# Sus scrofa YP_004021577.1 (cytochrome c oxidase subunit I (mitochondrion))

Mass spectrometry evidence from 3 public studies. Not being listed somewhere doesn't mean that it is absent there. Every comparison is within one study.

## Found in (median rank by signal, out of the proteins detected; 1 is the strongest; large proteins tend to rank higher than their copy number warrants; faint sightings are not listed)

muscle satellite cells	#220 of 2700 (1 study)
skeletal muscle (upper arm)	#400 of 1600 (1 study)
skeletal muscle (thigh)	#450 of 1700 (1 study)
heart	#1000 of 1700 (1 study)